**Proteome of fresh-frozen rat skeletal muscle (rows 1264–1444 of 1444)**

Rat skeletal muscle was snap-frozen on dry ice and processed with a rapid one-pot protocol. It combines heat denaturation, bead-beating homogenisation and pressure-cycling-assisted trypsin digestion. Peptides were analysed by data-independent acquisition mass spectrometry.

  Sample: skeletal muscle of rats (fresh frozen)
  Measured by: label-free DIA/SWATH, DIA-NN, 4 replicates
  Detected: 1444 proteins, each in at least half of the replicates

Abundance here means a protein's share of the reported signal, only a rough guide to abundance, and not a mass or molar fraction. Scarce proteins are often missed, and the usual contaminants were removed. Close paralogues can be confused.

| gene | protein name | amount (ppm) | seen in |
| --- | --- | --- | --- |
| Pgrmc2 | Membrane-associated progesterone receptor component 2 | 7 | 2/4 |
| Sbds | Ribosome maturation protein SBDS | 7 | 3/4 |
| Tmx2 | Thioredoxin-related transmembrane protein 2 | 7 | 2/4 |
| Mt-nd4 | NADH-ubiquinone oxidoreductase chain 4 | 6.9 | 3/4 |
| F13a1 | Coagulation factor XIII A chain | 6.9 | 3/4 |
| Snap23 | Synaptosomal-associated protein 23 | 6.8 | 2/4 |
| Prmt1 | Protein arginine N-methyltransferase 1 | 6.8 | 2/4 |
| Pelo | Protein pelota homolog | 6.7 | 3/4 |
| Emc8 | ER membrane protein complex subunit 8 | 6.7 | 3/4 |
| Ssr4 | Translocon-associated protein subunit delta | 6.7 | 2/4 |
| P08932 | T-kininogen 2 | 6.7 | 3/4 |
| Phyh | Phytanoyl-CoA dioxygenase, peroxisomal | 6.6 | 2/4 |
| Ero1a | ERO1-like protein alpha | 6.6 | 2/4 |
| Vps36 | Vacuolar protein-sorting-associated protein 36 | 6.5 | 2/4 |
| Ctbp1 | C-terminal-binding protein 1 | 6.5 | 3/4 |
| Parva | Alpha-parvin | 6.4 | 2/4 |
| Usp15 | Ubiquitin carboxyl-terminal hydrolase 15 | 6.4 | 2/4 |
| Pla2g6 | 85/88 kDa calcium-independent phospholipase A2 | 6.4 | 2/4 |
| Cnn3 | Calponin-3 | 6.4 | 2/4 |
| Mrps26 | Small ribosomal subunit protein mS26 | 6.3 | 2/4 |
| Cpne1 | Copine-1 | 6.3 | 3/4 |
| Aldh16a1 | Aldehyde dehydrogenase family 16 member A1 | 6.2 | 2/4 |
| Slc4a1 | Band 3 anion transport protein | 6.2 | 2/4 |
| Homer1 | Homer protein homolog 1 | 6.2 | 2/4 |
| Chd5 | Chromodomain-helicase-DNA-binding protein 5 | 6.1 | 2/4 |
| Rab10 | Ras-related protein Rab-10 | 6.1 | 2/4 |
| Cd1d | Antigen-presenting glycoprotein CD1d | 6 | 2/4 |
| Prxl2b | Prostamide/prostaglandin F synthase | 6 | 2/4 |
| Serpina3m | Serine protease inhibitor A3M | 6 | 4/4 |
| Mlec | Malectin | 5.9 | 2/4 |
| Gls | Glutaminase kidney isoform, mitochondrial | 5.9 | 2/4 |
| Nherf2 | Na(+)/H(+) exchange regulatory cofactor NHE-RF2 | 5.9 | 2/4 |
| Cog6 | Conserved oligomeric Golgi complex subunit 6 | 5.8 | 2/4 |
| Galm | Galactose mutarotase | 5.8 | 2/4 |
| Snrpc | U1 small nuclear ribonucleoprotein C | 5.7 | 2/4 |
| Mrps7 | Small ribosomal subunit protein uS7m | 5.7 | 4/4 |
| Tmem43 | Transmembrane protein 43 | 5.7 | 3/4 |
| Ppp1r2 | Protein phosphatase inhibitor 2 | 5.7 | 2/4 |
| D2hgdh | D-2-hydroxyglutarate dehydrogenase, mitochondrial | 5.6 | 2/4 |
| Ppme1 | Protein phosphatase methylesterase 1 | 5.5 | 2/4 |
| Aars2 | Alanine--tRNA ligase, mitochondrial | 5.5 | 2/4 |
| Ilf3 | Interleukin enhancer-binding factor 3 | 5.5 | 2/4 |
| Isoc2 | Isochorismatase domain-containing protein 2 | 5.4 | 2/4 |
| Pklr | Pyruvate kinase PKLR | 5.4 | 2/4 |
| Apoc1 | Apolipoprotein C-I | 5.4 | 3/4 |
| Scfd1 | Sec1 family domain-containing protein 1 | 5.3 | 3/4 |
| Trio | Triple functional domain protein | 5.3 | 2/4 |
| Cox7c | Cytochrome c oxidase subunit 7C, mitochondrial | 5.3 | 2/4 |
| Fdx1 | Adrenodoxin, mitochondrial | 5.3 | 2/4 |
| Ap1b1/Ap2b1 | AP-1 complex subunit beta-1 | 5.2 | 2/4 |
| Nudt3 | Diphosphoinositol polyphosphate phosphohydrolase 1 | 5.2 | 2/4 |
| Dlg1 | Disks large homolog 1 | 5.2 | 2/4 |
| Fubp1 | Far upstream element-binding protein 1 | 5.1 | 2/4 |
| Vamp3/Vamp2 | Vesicle-associated membrane protein 3 | 5.1 | 2/4 |
| Bag6 | Large proline-rich protein BAG6 | 5.1 | 2/4 |
| Usp10 | Ubiquitin carboxyl-terminal hydrolase 10 | 5.1 | 3/4 |
| Atg7 | Ubiquitin-like modifier-activating enzyme ATG7 | 5.1 | 3/4 |
| Fdxr | NADPH:adrenodoxin oxidoreductase, mitochondrial | 5.1 | 2/4 |
| Ghitm | Growth hormone-inducible transmembrane protein | 5 | 2/4 |
| Slc5a1 | Sodium/glucose cotransporter 1 | 5 | 2/4 |
| Skic8 | Superkiller complex protein 8 | 4.9 | 3/4 |
| Ppp1cc | Serine/threonine-protein phosphatase PP1-gamma catalytic subunit | 4.9 | 2/4 |
| Ruvbl1 | RuvB-like 1 | 4.9 | 2/4 |
| Gphn | Gephyrin | 4.8 | 2/4 |
| Mapk3 | Mitogen-activated protein kinase 3 | 4.8 | 2/4 |
| Slc25a42 | Mitochondrial coenzyme A transporter SLC25A42 | 4.8 | 2/4 |
| Haao | 3-hydroxyanthranilate 3,4-dioxygenase | 4.8 | 2/4 |
| Fscn1 | Fascin | 4.7 | 2/4 |
| Septin7 | Septin-7 | 4.7 | 2/4 |
| Pir | Pirin | 4.6 | 2/4 |
| Eif3h | Eukaryotic translation initiation factor 3 subunit H | 4.6 | 2/4 |
| Begain | Brain-enriched guanylate kinase-associated protein | 4.6 | 2/4 |
| Minpp1 | Multiple inositol polyphosphate phosphatase 1 | 4.5 | 2/4 |
| Sirt5 | NAD-dependent protein deacylase sirtuin-5, mitochondrial | 4.5 | 2/4 |
| Khdrbs1 | KH domain-containing, RNA-binding, signal transduction-associated protein 1 | 4.5 | 2/4 |
| Ndufaf3 | NADH dehydrogenase [ubiquinone] 1 alpha subcomplex assembly factor 3 | 4.5 | 2/4 |
| Csnk2a1 | Casein kinase II subunit alpha | 4.5 | 3/4 |
| Nudcd2 | NudC domain-containing protein 2 | 4.5 | 2/4 |
| Septin8 | Septin-8 | 4.4 | 2/4 |
| Ubr4 | E3 ubiquitin-protein ligase UBR4 | 4.4 | 2/4 |
| Echdc3 | Enoyl-CoA hydratase domain-containing protein 3, mitochondrial | 4.4 | 2/4 |
| Qki | KH domain-containing RNA-binding protein QKI | 4.4 | 2/4 |
| Nedd4 | E3 ubiquitin-protein ligase NEDD4 | 4.3 | 2/4 |
| Pef1 | Peflin | 4.3 | 2/4 |
| Stat5b | Signal transducer and activator of transcription 5B | 4.3 | 2/4 |
| Mipep | Mitochondrial intermediate peptidase | 4.2 | 2/4 |
| Hsd17b11 | Estradiol 17-beta-dehydrogenase 11 | 4.2 | 2/4 |
| Tmed5 | Transmembrane emp24 domain-containing protein 5 | 4.2 | 2/4 |
| Vps29 | Vacuolar protein sorting-associated protein 29 | 4.1 | 2/4 |
| Hint3 | Adenosine 5'-monophosphoramidase HINT3 | 4.1 | 2/4 |
| Mapre2 | Microtubule-associated protein RP/EB family member 2 | 4.1 | 2/4 |
| Ubl4a | Ubiquitin-like protein 4A | 4.1 | 2/4 |
| Babam2 | BRISC and BRCA1-A complex member 2 | 4.1 | 3/4 |
| Gamt | Guanidinoacetate N-methyltransferase | 4 | 2/4 |
| Vps25 | Vacuolar protein-sorting-associated protein 25 | 4 | 2/4 |
| Spryd7 | SPRY domain-containing protein 7 | 4 | 2/4 |
| Scarb2 | Lysosome membrane protein 2 | 3.9 | 2/4 |
| Dhps | Deoxyhypusine synthase | 3.9 | 2/4 |
| Azgp1 | Zinc-alpha-2-glycoprotein | 3.9 | 2/4 |
| Dcps | m7GpppX diphosphatase | 3.8 | 2/4 |
| Zc3h15 | Zinc finger CCCH domain-containing protein 15 | 3.7 | 2/4 |
| Prkacb | cAMP-dependent protein kinase catalytic subunit beta | 3.7 | 2/4 |
| Pak2 | Serine/threonine-protein kinase PAK 2 | 3.6 | 2/4 |
| Enoph1 | Enolase-phosphatase E1 | 3.6 | 2/4 |
| Gnaq | Guanine nucleotide-binding protein G(q) subunit alpha | 3.6 | 2/4 |
| Tjp1 | Tight junction protein ZO-1 | 3.4 | 2/4 |
| Gdpd1 | Lysophospholipase D GDPD1 | 3.4 | 2/4 |
| Rps27 | Small ribosomal subunit protein eS27 | 3.4 | 2/4 |
| Sacm1l | Phosphatidylinositol-3-phosphatase SAC1 | 3.4 | 2/4 |
| Oga | Protein O-GlcNAcase | 3.3 | 2/4 |
| Rab31 | Ras-related protein Rab-31 | 3.3 | 2/4 |
| Ufl1 | E3 UFM1-protein ligase 1 | 3.3 | 2/4 |
| Cd63 | CD63 antigen | 3.3 | 2/4 |
| Asah1 | Acid ceramidase | 3.3 | 2/4 |
| Odf2 | Outer dense fiber protein 2 | 3.3 | 2/4 |
| Nceh1 | Neutral cholesterol ester hydrolase 1 | 3.2 | 2/4 |
| Ensa | Alpha-endosulfine | 3.2 | 2/4 |
| Fbl | rRNA 2'-O-methyltransferase fibrillarin | 3.2 | 2/4 |
| Mfge8 | Lactadherin | 3.1 | 2/4 |
| Orm1 | Alpha-1-acid glycoprotein | 3.1 | 2/4 |
| Rhot2 | Mitochondrial Rho GTPase 2 | 3.1 | 2/4 |
| Mfn1 | Mitofusin-1 | 3.1 | 2/4 |
| Dcaf8 | DDB1- and CUL4-associated factor 8 | 3.1 | 2/4 |
| Prkce | Protein kinase C epsilon type | 3 | 2/4 |
| Dctn1 | Dynactin subunit 1 | 3 | 2/4 |
| Sec31a | Protein transport protein Sec31A | 3 | 2/4 |
| Hmgcs1 | Hydroxymethylglutaryl-CoA synthase, cytoplasmic | 3 | 2/4 |
| Slk | STE20-like serine/threonine-protein kinase | 2.9 | 2/4 |
| Tfrc | Transferrin receptor protein 1 | 2.9 | 2/4 |
| Mrpl41 | Large ribosomal subunit protein mL41 | 2.9 | 3/4 |
| Gap43 | Neuromodulin | 2.9 | 2/4 |
| Serpinb1a | Leukocyte elastase inhibitor A | 2.8 | 2/4 |
| Mff | Mitochondrial fission factor | 2.8 | 2/4 |
| Gorasp2 | Golgi reassembly-stacking protein 2 | 2.8 | 2/4 |
| Ndel1 | Nuclear distribution protein nudE-like 1 | 2.8 | 3/4 |
| Hras/Nras | GTPase HRas | 2.7 | 2/4 |
| Lactb2 | Endoribonuclease LACTB2 | 2.7 | 2/4 |
| Nucb2 | Nucleobindin-2 | 2.7 | 2/4 |
| Ppat | Amidophosphoribosyltransferase | 2.6 | 2/4 |
| Dync1li2 | Cytoplasmic dynein 1 light intermediate chain 2 | 2.6 | 2/4 |
| Ist1 | IST1 homolog | 2.6 | 2/4 |
| Lmod1 | Leiomodin-1 | 2.5 | 2/4 |
| Atp1a4 | Sodium/potassium-transporting ATPase subunit alpha-4 | 2.5 | 2/4 |
| Dcxr | L-xylulose reductase | 2.5 | 2/4 |
| Plbd1 | Phospholipase B-like 1 | 2.5 | 2/4 |
| Bzw1 | eIF5-mimic protein 2 | 2.4 | 2/4 |
| Klc1 | Kinesin light chain 1 | 2.3 | 3/4 |
| Tinagl1 | Tubulointerstitial nephritis antigen-like | 2.2 | 2/4 |
| Dmac2l | ATP synthase subunit s, mitochondrial | 2.2 | 2/4 |
| Chmp3 | Charged multivesicular body protein 3 | 2.2 | 2/4 |
| Mat2b | Methionine adenosyltransferase 2 subunit beta | 2.2 | 2/4 |
| Hmgn2 | Non-histone chromosomal protein HMG-17 | 2.2 | 2/4 |
| Tra2b | Transformer-2 protein homolog beta | 2.1 | 2/4 |
| Ap1m1 | AP-1 complex subunit mu-1 | 2.1 | 2/4 |
| Snap29 | Synaptosomal-associated protein 29 | 2.1 | 2/4 |
| Sec61a1 | Protein transport protein Sec61 subunit alpha isoform 1 | 2.1 | 2/4 |
| Pycr3 | Pyrroline-5-carboxylate reductase 3 | 2.1 | 2/4 |
| Acsl3 | Fatty acid CoA ligase Acsl3 | 2 | 2/4 |
| Stx4 | Syntaxin-4 | 2 | 2/4 |
| Maip1 | m-AAA protease-interacting protein 1, mitochondrial | 2 | 2/4 |
| Ppil3 | Peptidyl-prolyl cis-trans isomerase-like 3 | 2 | 2/4 |
| Mrpl46 | Large ribosomal subunit protein mL46 | 2 | 2/4 |
| Mapk9 | Mitogen-activated protein kinase 9 | 1.9 | 2/4 |
| Wbp2 | WW domain-binding protein 2 | 1.7 | 2/4 |
| Picalm | Phosphatidylinositol-binding clathrin assembly protein | 1.7 | 3/4 |
| Bag5 | BAG family molecular chaperone regulator 5 | 1.7 | 2/4 |
| Pdcl3 | Phosducin-like protein 3 | 1.7 | 2/4 |
| Pspc1 | Paraspeckle component 1 | 1.7 | 2/4 |
| Bles03 | UPF0696 protein C11orf68 homolog | 1.6 | 2/4 |
| Pcnp | PEST proteolytic signal-containing nuclear protein | 1.6 | 2/4 |
| Akr1e2 | 1,5-anhydro-D-fructose reductase | 1.5 | 2/4 |
| Dnajc3 | DnaJ homolog subfamily C member 3 | 1.5 | 2/4 |
| Eif5b | Eukaryotic translation initiation factor 5B | 1.4 | 2/4 |
| Nudt5 | ADP-sugar pyrophosphatase | 1.3 | 2/4 |
| Arhgap17 | Rho GTPase-activating protein 17 | 1.3 | 2/4 |
| Sult1a1 | Sulfotransferase 1A1 | 1.3 | 2/4 |
| Mrpl3 | Large ribosomal subunit protein uL3m | 1.2 | 2/4 |
| Ppm1f | Protein phosphatase 1F | 1.2 | 2/4 |
| Mcfd2 | Multiple coagulation factor deficiency protein 2 homolog | 1.2 | 2/4 |
| Slc25a46 | Mitochondrial outer membrane protein SLC25A46 | 0.77 | 2/4 |
| Dhodh | Dihydroorotate dehydrogenase (quinone), mitochondrial | 0.59 | 2/4 |